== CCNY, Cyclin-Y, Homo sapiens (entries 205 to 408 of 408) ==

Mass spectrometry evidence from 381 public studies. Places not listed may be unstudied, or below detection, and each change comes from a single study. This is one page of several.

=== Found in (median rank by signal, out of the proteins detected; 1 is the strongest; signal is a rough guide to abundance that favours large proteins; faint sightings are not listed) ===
  trophectoderm-like cells  #5300 of 8600 (1 study)
  D283 Med cells  #5700 of 9600 (1 study)
  MV4-11 cells  #5200 of 8100 (2 studies, 4500 to 6000)
  liver metastasis  #4900 of 7000 (1 study)
  glioma stem cells  #5400 of 8500 (2 studies, 4900 to 5900)
  IMR-90 cells  #5100 of 7500 (1 study)
  A549 cells (Homo sapiens with Influenza A virus)  #5500 of 8600 (1 study)
  kidney tubular epithelial cells  #5700 of 9200 (1 study)
  SW1463 cells  #5500 of 8600 (1 study)
  HMy2.C1R cells  #5400 of 7700 (1 study)
  MDA-MB-468 cells  #6400 of 11000 (1 study)
  HT-29 cells  #5900 of 9100 (3 studies, 4500 to 6000)
  Flp-In T-REx 293 cells  #5700 of 8300 (1 study)
  HaCaT cells  #5900 of 9000 (2 studies, 5700 to 6200)
  NALM-6 cells  #5600 of 8100 (1 study)
  iPSC-derived neural cells  #5800 of 8300 (1 study)
  lung  #6400 of 9800 (2 studies, 5600 to 7300)
  1321N1 cells  #7500 of 11000 (1 study)

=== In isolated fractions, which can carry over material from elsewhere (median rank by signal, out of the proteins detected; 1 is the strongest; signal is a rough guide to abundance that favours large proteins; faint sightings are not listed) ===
  Jurkat cells, SMA-resistant membranes  #120 of 1500 (1 study)
  KG-1a cells, SMA-resistant membranes  #360 of 2700 (1 study)
  NBL-S cells, plasma membrane  #590 of 4800 (1 study)
  NB-EBC1 cells, plasma membrane  #640 of 5000 (1 study)
  neuroblastoma xenograft, plasma membrane  #670 of 4400 (1 study)
  SH-SY5Y cells, plasma membrane  #840 of 4600 (1 study)
  NLF cells, plasma membrane  #850 of 4300 (1 study)
  ARPE-19 cells, early endosomes  #660 of 2600 (1 study)
  A549 cells, early endosomes (Homo sapiens with Influenza A virus)  #1100 of 7400 (1 study)
  amniotic fluid, extracellular vesicles  #780 of 3400 (1 study)
  Kelly cells, plasma membrane  #850 of 3400 (1 study)
  ascites, extracellular vesicles  #810 of 2900 (1 study)
  A549 cells, late endosomes (Homo sapiens with Influenza A virus)  #1300 of 7200 (1 study)
  NGP cells, plasma membrane  #1200 of 5500 (1 study)
  IMR-5 cells, plasma membrane  #1100 of 4500 (1 study)
  SK-N-BE(2)-C cells, plasma membrane  #1200 of 4900 (1 study)
  Jurkat cells, extracellular vesicles  #1200 of 4600 (1 study)
  foreskin fibroblasts, nucleus  #1200 of 4500 (1 study)
  cerebral cortex, synaptoneurosomes  #1500 of 5400 (1 study)
  glioblastoma cells, mitochondria-associated membranes  #1700 of 7500 (1 study)

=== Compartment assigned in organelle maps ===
  plasma membrane  U2OS cells, Flp-In 293 cells, MRC-5 cells, HFFF2 cells, fibroblasts, NCI-H322 cells, SGBS preadipocytes, iNeurons, A549 cells

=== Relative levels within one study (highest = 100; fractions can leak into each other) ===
  SUM185PE cells 100, HCC2157 cells 81, HCC1937 cells 77, HCC1599 cells 65, down to MDA-MB-468 cells 41
  Caco-2 cells membranes 100, PNT2 cells membranes 20
  iPSC-derived endothelial cells 100, HUVEC 73, induced pluripotent stem cells 19
  fractions of trophectoderm stem cells: extracellular vesicles 100
  K562 cells 100, LPS141 cells 77, SK-MEL-147 cells 76, BLM cells 70, down to SK-MEL-2 cells 47
  fractions of MDA-MB-231 cells: large extracellular vesicles 100, small extracellular vesicles 27, motile vesicles 19, blebbisomes 13

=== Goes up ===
  osteogenic induction for 14 days vs growth medium (day 0), mock control cells [human ASC/TERT1 adipose-derived mesenchymal stem cells carrying an empty vector]: 1.6× (n=3)
  prototypic OROV BeAn infection vs mock [brain organoids derived from human induced pluripotent stem cells]: 1.6× (n=3)
  development group (neonates and infants) vs children and adults [brain microvessels isolated from post-mortem human cortex]: 1.9× (n=10)
  day 43 vs day 0 of differentiation [human cerebral organoids derived from stem cells]: 1.6× (n=4)
  day 70 vs day 0 of differentiation [human cerebral organoids derived from stem cells]: 1.7× (n=4)
  day 120 vs day 0 of differentiation [human cerebral organoids derived from stem cells]: 1.6× (n=4)
  cortical organoids (IDMA medium) vs undifferentiated iPSCs [10-week cortical organoids differentiated from human induced pluripotent stem cells vs human induced pluripotent stem cells (UCLiOO017-A-1 line)]: quantified only in IDMA organoid (n=3)
  cortical organoids (BrainPhys medium) vs undifferentiated iPSCs [10-week cortical organoids differentiated from human induced pluripotent stem cells vs human induced pluripotent stem cells (UCLiOO017-A-1 line)]: quantified only in BrainPhys organoid (n=3)
  14 days of differentiation (PBS) vs undifferentiated [human neural stem cells differentiated in culture for 14 days vs human neural stem cells in culture]: 2× (n=3)
  MRPS27 knockout vs wild type [human HEK293 cells]: 2.8× (n=4)
  TSPAN2 overexpression vs CD63 overexpression [extracellular vesicles from human HEK-293T cells]: 1.5× (n=3)
  narciclasine (24 h) vs DMSO [human HMC3 microglial cells]: 1.5× (n=3)
  PSTK knockout vs wild type [human HT-1080 cells]: 2.2× (n=5)
  PSTK knockout vs wild type, both treated with BSO [human HT-1080 cells]: 1.8× (n=5)
  PHD2 and GSTP1 double knockout vs control [human HT29 colorectal cancer cells]: 1.8× (n=3)
  serum starvation (0.01% FBS, 1 day) vs complete medium [proliferative early-passage human IMR90 lung fibroblasts]: 1.6× (n=3)
  induced hepatocytes vs iPSCs, both control [induced hepatocytes differentiated from human iPSCs in culture vs human induced pluripotent stem cells]: 1.8× (n=5)
  Ngn2-induced neurons (18 days) vs hiPSCs [human hiPSC-derived Ngn2-induced neurons vs human hiPSCs]: 8.2× (n=2)
  day 1 vs day 0 of neuronal differentiation [H9 human embryonic stem cells differentiating into induced neurons by NGN2 induction]: 2× (n=2)
  day 2 vs day 0 of neuronal differentiation [H9 human embryonic stem cells differentiating into induced neurons by NGN2 induction]: 3.9× (n=2)
  day 4 vs day 0 of neuronal differentiation [H9 human embryonic stem cells differentiating into induced neurons by NGN2 induction]: 5.6× (n=2)
  day 6 vs day 0 of neuronal differentiation [H9 human embryonic stem cells differentiating into induced neurons by NGN2 induction]: 7.6× (n=2); this study has 3 more such comparisons
  day 7 of neuronal induction vs undifferentiated iPSCs [human iPSC-derived cells carrying doxycycline-inducible NGN2, cultured feeder-free]: 3.4× (n=3)
  day 14 of neuronal induction vs undifferentiated iPSCs [human iPSC-derived cells carrying doxycycline-inducible NGN2, cultured feeder-free]: 2.9× (n=3)
  day 60 vs day 5 of maturation, wild type [human iPSC-derived cardiomyocytes]: 13× (n=3)
  iPSC-derived endothelial cells (day 21) vs undifferentiated iPSCs [human iPSC-derived endothelial cells vs human induced pluripotent stem cells]: 4.3× (n=3)
  day 17 of differentiation vs day 0 [human induced pluripotent stem cells differentiated into keratinocytes in culture]: 1.5× (n=5)
  day 3 of neuronal differentiation vs undifferentiated iPSCs [human KOLF2.1J iPSCs differentiated into neurons in culture]: 2.3× (n=5)
  day 7 of neuronal differentiation vs undifferentiated iPSCs [human KOLF2.1J iPSCs differentiated into neurons in culture]: 2.5× (n=5)
  day 10 of neuronal differentiation vs undifferentiated iPSCs [human KOLF2.1J iPSCs differentiated into neurons in culture]: 2.2× (n=5)
  day 14 of neuronal differentiation vs undifferentiated iPSCs [human KOLF2.1J iPSCs differentiated into neurons in culture]: 2.3× (n=5); this study has 2 more such comparisons
  day 5 vs day 0 of doxycycline-induced NGN3 differentiation [human NGN3-inducible iPSC-derived neurons (NGN3m line) differentiated in culture]: quantified only in Day 5 (n=3)
  day 5 vs day 3 of doxycycline-induced NGN3 differentiation [human NGN3-inducible iPSC-derived neurons (NGN3m line) differentiated in culture]: 2.2× (n=3)
  day 7 of differentiation vs day 0 iPSCs [human Ff-I01 iPSCs differentiated into hepatocyte-like cells in 2D culture]: 1.8× (n=3)
  day 9 of differentiation vs day 0 iPSCs [human Ff-I01 iPSCs differentiated into hepatocyte-like cells in 2D culture]: 2× (n=3)
  day 11 of differentiation vs day 0 iPSCs [human Ff-I01 iPSCs differentiated into hepatocyte-like cells in 2D culture]: 2.2× (n=3)
  day 13 of differentiation vs day 0 iPSCs [human Ff-I01 iPSCs differentiated into hepatocyte-like cells in 2D culture]: 3.3× (n=3); this study has 2 more such comparisons
  apical-out suspension culture vs Matrigel culture, both in differentiation medium for 6 days [human jejunal enteroids derived from adult stem cells]: 6.4× (n=4)
  PMA vs untreated, in SNORD98-inactivated cells [human K562 cells with SNORD98 gene inactivated]: 2.7× (n=4)
  PMA vs untreated, in SNORD91A-inactivated cells [human K562 cells with SNORD91A gene inactivated]: 1.6× (n=4)
  MYLIP knockdown vs non-targeting control [lysosomes isolated by Lyso-IP from human K562 CRISPRi cells (total lysosomal extract)]: 1.3× (n=3)
  differentiation day 2 (48 h) vs proliferating myoblasts (day -1) [immortalized human KM155C25 skeletal muscle satellite cells]: 1.6× (n=3)
  differentiation day 3 (72 h) vs proliferating myoblasts (day -1) [immortalized human KM155C25 skeletal muscle satellite cells]: 2.1× (n=3)
  differentiation day 4 (96 h) vs proliferating myoblasts (day -1) [immortalized human KM155C25 skeletal muscle satellite cells]: 2.2× (n=3)
  day 15 of differentiation vs day 0, wild type [human LUHMES cells differentiated towards neurons in culture]: 9.7× (n=3)
  day 10 vs day 1 of differentiation, without IGF1 [primary human myotubes differentiated in culture from skeletal muscle myoblasts in serum-free medium]: 1.6× (n=4)
  day 10 vs day 1 of differentiation, with IGF1 [primary human myotubes differentiated in culture from skeletal muscle myoblasts in serum-free medium]: 1.6× (n=4)
  SETDB1 knockdown vs control siRNA, both with TGFb1 [conditioned medium of immortalized Duchenne muscular dystrophy human myotubes]: quantified only in siSETDB1 + TGFb (n=3)
  EZH2 inhibitor vs DMSO [human OCI-Ly7 diffuse large B cell lymphoma cells]: 1.7× (n=4)
  RMC-7977 (168 h) vs DMSO [human PANC-1 pancreatic cancer cells]: 1.9× (n=3)
  PC3 prostate cancer cells vs benign RWPE-1 cells, both in MEM [human PC3 prostate cancer cells vs human RWPE-1 benign prostate epithelial cells]: 1.9× (n=3)
  day 3 vs day 0 of neuronal induction, 3D culture [human ReNcell neural stem cells differentiated into neurons]: 1.4× (n=2)
  10 µM TBBPA vs DMSO (8 days) [in vitro differentiated human SGBS adipocytes]: 1.6× (n=4)
  differentiated vs undifferentiated, wild type [human SH-SY5Y neuroblastoma cells]: 1.6× (n=3)
  heterozygous USP7 knockout vs wild type, differentiated [human SH-SY5Y neuroblastoma cells]: 1.7× (n=3)
  retinoic acid in 10% FBS for 6 days vs undifferentiated [human SH-SY5Y neuroblastoma cells]: 1.7× (n=3)
  differentiation for 10 days vs undifferentiated, wild type [human SH-SY5Y neuroblastoma cells]: 1.6× (n=3)
  MPP8 knockout vs non-targeting control [human SK-N-BE2 neuroblastoma cells expressing Cas9]: quantified only in MPP8 knockout (n=3)
  2% DMSO vs N2B27 medium without DMSO [human naive pluripotent stem cells differentiated in 2D culture toward trophectoderm]: 1.6×
  temozolomide for 6 days vs untreated [human U251 glioblastoma cells under continuous temozolomide treatment]: 1.6× (n=5)
  H2O2 (60 min) vs untreated [chromatin fraction of human U2OS cells]: 1.6× (n=4)
  aging vs control [human WI-38 fibroblast cells]: 1.6×

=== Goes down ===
  BRAF-inhibitor-resistant A375R vs parental A375, both DMSO-treated [BRAF-inhibitor-resistant human A375R melanoma cells selected with PLX4032 vs human A375 melanoma cells]: 1.6× (n=4)
  doxycycline-induced EWSR1-FLI1 knockdown vs untreated [human EW-1 Ewing sarcoma cells with doxycycline-inducible EWSR1-FLI1 shRNA]: 1.6× (n=3)
  neoplastic parenchyma vs histologically healthy acinar parenchyma [microdissected parenchymal regions of pancreas from pancreatic ductal adenocarcinoma patients]: 2.8× (n=9)
  TSPAN3 overexpression vs CD63 overexpression [extracellular vesicles from human HEK-293T cells]: 1.7× (n=3)
  MARCHF6 knockout vs non-targeting control [human HEK293T cells]: 1.5× (n=3)
  vaccinia virus infection (18 h) vs mock [human HFFF-TERT fibroblasts, cell-surface glycoprotein enrichment]: 1.8× (n=2)
  iPSC 201B7 vs parental dermal fibroblasts [human induced pluripotent stem cells 201B7 vs human dermal fibroblasts HDF1388 in culture]: 4× (n=3)
  DSCC1 knockout vs parental [chromatin fraction of human iPS cells]: 2.4× (n=3)
  ATP6V1E1 knockdown vs non-targeting control [lysosomes isolated by Lyso-IP from human K562 CRISPRi cells (total lysosomal extract)]: 1.9× (n=3)
  CL1-5 cell line vs CL1-0 cell line [membrane proteins from human lung adenocarcinoma cell lines]: 2.4× (n=3)
  TGF-β1 (10 days) vs untreated [human MCF10A cells]: 1.4× (n=2)
  IGF1 supplementation vs none, day 5 of differentiation [primary human myotubes differentiated in culture from skeletal muscle myoblasts in serum-free medium]: 1.6× (n=4)
  5 uM brequinar (7 days) vs DMSO [human PaTu-8902 pancreatic cancer cells]: 1.3× (n=3)
  olaparib plus abiraterone (24 h) vs untreated [patient-derived organoids from metastatic prostate cancer (line B110L)]: 1.9× (n=2)
  olaparib plus abiraterone vs olaparib alone (24 h) [patient-derived organoids from metastatic prostate cancer (line B110L)]: 1.7× (n=2)
  palbociclib alone (enlarged) vs palbociclib plus Torin1 for 6 days [human RPE1 cells arrested in G1 with palbociclib]: 1.3× (n=3)

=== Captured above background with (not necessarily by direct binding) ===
  LYN-miniTurbo pull-down vs GFP-miniTurbo, both DMSO [streptavidin pull-downs of miniTurbo proximity labelling in human Flp-In T-REx 293 cells]: 4.5× (n=3)
  with hydroxylamine vs without hydroxylamine [acyl-biotin exchange pull-downs from human HEK293T cells]: quantified only in with hydroxylamine (n=2)
  alk-16 labelling vs DMSO, both hydroxylamine eluted [click chemistry streptavidin pull-downs (hydroxylamine eluted) from human HEK293T cells]: quantified only in alk-16 (n=3)
  anti-AAK1 IP from wild-type vs AAK1 knockout cells [anti-AAK1 immunoprecipitates from human hTERT RPE1 cells]: 6.2× (n=4)

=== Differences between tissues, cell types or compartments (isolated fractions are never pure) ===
  blood outgrowth endothelial cells vs umbilical vein endothelial cells, both untreated [Homo sapiens]: 1.7× higher (n=3)
  density fraction 4 (endo-lysosomal-enriched EVs) vs fraction 1 (plasma membrane-enriched EVs) [extracellular vesicles isolated by density gradient from postmortem brain tissue of individuals with Alzheimer's disease]: 2.2× lower (n=8)
  density fraction 7 (mitochondria-enriched EVs) vs fraction 4 (endo-lysosomal-enriched EVs) [extracellular vesicles isolated by density gradient from postmortem brain tissue of individuals with Alzheimer's disease]: 1.7× lower (n=8)
  density fraction 8 vs fraction 1 [extracellular vesicles isolated by density gradient from postmortem brain tissue of individuals with Alzheimer's disease]: 5× lower (n=5)
  nuclear vs cytoplasmic fraction, mock-infected [Homo sapiens foreskin fibroblasts]: 14× higher (n=3)
  HepG2 cells vs PH5CH hepatocytes [Homo sapiens]: 1.8× higher (n=3)
  HUVECs vs iPSCs [Homo sapiens]: 3.5× higher (n=3)
  neurites vs somata, wild-type ZNF804A [Homo sapiens iPSC-derived cortical neurons]: 1.6× higher (n=5)
  nucleus vs cytosol [human neural stem cells]: 1.5× higher (n=4)
  small extracellular vesicles vs cell lysate [human SW620 colorectal cancer cells]: quantified only in SW620 sEV (n=3)
  large extracellular vesicles vs cell lysate [human SW620 colorectal cancer cells]: quantified only in SW620 lEV (n=3)
  extracellular vesicles vs whole cell lysate [Homo sapiens trophectoderm stem cells]: quantified only in EVs (n=6)

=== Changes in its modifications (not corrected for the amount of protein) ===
  S100 phosphorylation (Q8ND76): 10% serum (10 min) vs untreated [human cardiac myocytes (HCM) in culture]: 2.2× lower (n=4)
  S100 phosphorylation (Q8ND76): 10% serum (10 min) vs untreated [human DLD-1 cells]: 120× lower (n=4)
  S100 phosphorylation (Q8ND76): 10% serum (10 min) vs untreated [human ML-1 cells]: 1.8× lower (n=4)
  S100 phosphorylation (Q8ND76): vvDD-IL2 vaccinia virus infection vs mock [human PANC-1 pancreatic carcinoma cells]: 1.5× lower (n=4)
  S100 phosphorylation (Q8ND76): differentiated adipocytes (solvent) vs preadipocytes [differentiated human SGBS adipocytes at day 12 vs human SGBS preadipocytes]: 7× higher (n=4)
  S21 phosphorylation (Q8ND76): 10% serum (10 min) vs untreated [human BT-474 cells]: 4.7× lower (n=4)
  S21 phosphorylation (Q8ND76): cisplatin for 24 h vs untreated, V5 control cells [human OVCAR5 ovarian cancer cells]: 4× higher (n=4)
  S21 phosphorylation (Q8ND76): vvDD-IL2 vaccinia virus infection vs mock [human PANC-1 pancreatic carcinoma cells]: 2× higher (n=4)
  S21 phosphorylation (Q8ND76): USP7 inhibitor (4 h) vs untreated [human retinal pigment epithelial cells]: 1.4× higher (n=2)
  S21 phosphorylation (Q8ND76): DYRK1B-SFB overexpression (doxycycline, 36 h) vs DYRK1B control line [human RPE1 epithelial cells]: 1.6× lower (n=2)
  S25 phosphorylation (Q8ND76): 30 min anti-IgM stimulation vs unstimulated, both with DMSO solvent [human BL-2 Burkitt lymphoma cells]: 1.8× higher (n=2)
  S25 phosphorylation (Q8ND76): 10% serum (10 min) vs untreated [human cardiac myocytes (HCM) in culture]: 1.6× higher (n=4)
  S25 phosphorylation (Q8ND76): 10% serum (10 min) vs untreated [human DLD-1 cells]: 4.4× higher (n=4)
  S25 phosphorylation (Q8ND76): 10% serum (10 min) vs untreated [human HaCaT cells]: 3.2× higher (n=4)
  S25 phosphorylation (Q8ND76): Salmonella infection (30 min) vs uninfected [human HCT116 cells]: 2.5× higher (n=3)
  S25 phosphorylation (Q8ND76): Salmonella infection for 2 h vs 30 min [human HCT116 cells]: 2.2× lower (n=3)
  S25 phosphorylation (Q8ND76): cisplatin for 24 h vs untreated, V5 control cells [human OVCAR5 ovarian cancer cells]: 4.1× higher (n=4)
  S25 phosphorylation (Q8ND76): USP7 inhibitor (4 h) vs untreated [human retinal pigment epithelial cells]: 1.4× higher (n=2)
  S25 phosphorylation (Q8ND76): okadaic acid vs untreated [human retinal pigment epithelial cells]: 1.4× higher (n=3)
  S25 phosphorylation (Q8ND76): DYRK1B-SFB overexpression (doxycycline, 36 h) vs DYRK1B control line [human RPE1 epithelial cells]: 2.1× higher (n=2)
  S25 phosphorylation (Q8ND76): 2 µM rosiglitazone vs solvent control [differentiated human SGBS adipocytes at day 12]: 1.5× lower (n=4)
  S25 phosphorylation (Q8ND76): differentiated adipocytes (solvent) vs preadipocytes [differentiated human SGBS adipocytes at day 12 vs human SGBS preadipocytes]: 2.4× higher (n=4)
  S25 phosphorylation (Q8ND76): SCF (8 min) vs untreated [human skin-derived mast cells cultured from skin]: 2.8× higher (n=3)
  S25 phosphorylation (Q8ND76): SCF (30 min) vs untreated [human skin-derived mast cells cultured from skin]: 2.5× higher (n=3)
  S25 phosphorylation (Q8ND76): SCF (8 min) vs untreated [human skin-derived mast cells cultured from foreskin tissue]: 2.8× higher (n=3)
  S25 phosphorylation (Q8ND76): SCF (30 min) vs untreated [human skin-derived mast cells cultured from foreskin tissue]: 2.5× higher (n=3)
  S324 phosphorylation (Q8ND76): CRP-XL (10 µg/ml, 5 min) vs resting [washed blood platelets from healthy adult volunteers]: 1.3× lower (n=5)
  S324 phosphorylation (Q8ND76): prostaglandin E2 vs untreated [human primary CD8+ T cells]: 2× higher (n=5)
  S324 phosphorylation (Q8ND76): USP7 inhibitor (2 h) vs untreated [human retinal pigment epithelial cells]: 1.5× lower (n=3)
  S324 phosphorylation (Q8ND76): USP7 inhibitor (4 h) vs untreated [human retinal pigment epithelial cells]: 1.9× lower (n=2)
  S324 phosphorylation (Q8ND76): okadaic acid vs untreated [human retinal pigment epithelial cells]: 2× lower (n=3)
  S324 phosphorylation (Q8ND76): DYRK1A(WT)-SFB overexpression vs parental [human RPE-1 retinal pigment epithelial cells]: 1.4× higher (n=4)
  S324 phosphorylation (Q8ND76): kinase-dead DYRK1A(K188R)-SFB vs wild-type DYRK1A-SFB overexpression [human RPE-1 retinal pigment epithelial cells]: 1.6× lower (n=4)
  S324 phosphorylation (Q8ND76): 8 days vs 0 min of differentiation [human pluripotent stem cells differentiating into cerebral organoids]: 2.2× higher (n=4)
  S324 and/or T331 phosphorylation (Q8ND76): vvDD-IL2 vaccinia virus infection vs mock [human PANC-1 pancreatic carcinoma cells]: 1.4× lower (n=4)
  S326 phosphorylation (Q8ND76): 14H SGK inhibitor vs DMSO, both with IGF1 [human HEK293 cells]: 1.4× lower (n=3)
  S326 phosphorylation (Q8ND76): calcium ionophore-derived EVs (30 min) vs PBS [human HMEC-1 microvascular endothelial cells]: 2.1× higher (n=3)
  S326 phosphorylation (Q8ND76): z-VAD-FMK added to carfilzomib vs carfilzomib alone [human MM.1S multiple myeloma cells]: 1.6× lower (n=3)
  S326 phosphorylation (Q8ND76): USP7 inhibitor (2 h) vs untreated [human retinal pigment epithelial cells]: 1.4× lower (n=3)
  S326 phosphorylation (Q8ND76): USP7 inhibitor (4 h) vs untreated [human retinal pigment epithelial cells]: 1.5× lower (n=2)
  S326 phosphorylation (Q8ND76): okadaic acid vs untreated [human retinal pigment epithelial cells]: 1.6× lower (n=3)
  S326 phosphorylation (Q8ND76): DYRK1B-SFB overexpression (doxycycline, 36 h) vs DYRK1B control line [human RPE1 epithelial cells]: 1.3× higher (n=2)
  S326 phosphorylation (Q8ND76): DYRK1A(WT)-SFB overexpression vs parental [human RPE-1 retinal pigment epithelial cells]: 1.4× higher (n=4)
  S326 phosphorylation (Q8ND76): kinase-dead DYRK1A(K188R)-SFB vs wild-type DYRK1A-SFB overexpression [human RPE-1 retinal pigment epithelial cells]: 1.6× lower (n=4)
  S326 phosphorylation (Q8ND76): 2 µM rosiglitazone vs solvent control [differentiated human SGBS adipocytes at day 12]: 1.7× higher (n=4)
  S326 phosphorylation (Q8ND76): 8 days vs 0 min of differentiation [human pluripotent stem cells differentiating into cerebral organoids]: 1.7× higher (n=4)
  S326 phosphorylation (Q8ND76): LB-100 (4 µM, 12 h) vs untreated [human SW-480 colorectal adenocarcinoma cells]: 1.6× lower (n=4)
  S336 phosphorylation (Q8ND76): vvDD-IL2 vaccinia virus infection vs mock [human PANC-1 pancreatic carcinoma cells]: 1.6× higher (n=4)
  S336 phosphorylation (Q8ND76): DYRK1A(WT)-SFB overexpression vs parental [human RPE-1 retinal pigment epithelial cells]: 2.2× higher (n=4)
  S336 phosphorylation (Q8ND76): kinase-dead DYRK1A(K188R)-SFB vs wild-type DYRK1A-SFB overexpression [human RPE-1 retinal pigment epithelial cells]: 2.8× lower (n=4)
  S66 phosphorylation (Q8ND76): 4 days vs 0 min of differentiation [human pluripotent stem cells differentiating into cerebral organoids]: 2.1× higher (n=4)
  S66 phosphorylation (Q8ND76): 8 days vs 0 min of differentiation [human pluripotent stem cells differentiating into cerebral organoids]: 3.5× higher (n=4)
  S83 phosphorylation (Q8ND76): 30 min anti-IgM stimulation vs unstimulated, both with DMSO solvent [human BL-2 Burkitt lymphoma cells]: 1.5× higher (n=2)
  S83 phosphorylation (Q8ND76): 10% serum (10 min) vs untreated [human cardiac myocytes (HCM) in culture]: 1.5× higher (n=4)
  S83 phosphorylation (Q8ND76): prostaglandin E2 vs untreated [human primary CD8+ T cells]: 3.8× higher (n=5)
  S83 phosphorylation (Q8ND76): lapatinib (24 h) vs DMSO [human OE19 oesophageal adenocarcinoma cells]: 1.6× higher (n=3)
  S83 phosphorylation (Q8ND76): DYRK1B-SFB overexpression (doxycycline, 36 h) vs DYRK1B control line [human RPE1 epithelial cells]: 1.5× higher (n=2)
  S83 phosphorylation (Q8ND76): 2 µM rosiglitazone vs solvent control [differentiated human SGBS adipocytes at day 12]: 1.9× lower (n=4)
  S83 phosphorylation (Q8ND76): differentiated adipocytes (solvent) vs preadipocytes [differentiated human SGBS adipocytes at day 12 vs human SGBS preadipocytes]: 3× higher (n=4)
  S83 phosphorylation (Q8ND76): 4 days vs 0 min of differentiation [human pluripotent stem cells differentiating into cerebral organoids]: 1.4× higher (n=4)
  S83 phosphorylation (Q8ND76): 8 days vs 0 min of differentiation [human pluripotent stem cells differentiating into cerebral organoids]: 1.9× higher (n=4)
  T331 phosphorylation (Q8ND76): Prostetin (250 nM, 1 h) vs DMSO, both stimulated with bFGF [human D425 medulloblastoma cells]: 1.4× lower (n=3)
  T331 phosphorylation (Q8ND76): Salmonella infection (30 min) vs uninfected [human HCT116 cells]: 2× lower (n=3)
  T331 phosphorylation (Q8ND76): 14H SGK inhibitor vs DMSO, both with IGF1 [human HEK293 cells]: 1.6× lower (n=3)
  T331 phosphorylation (Q8ND76): 10% serum (10 min) vs untreated [human HepG2 cells]: 3.5× lower (n=4)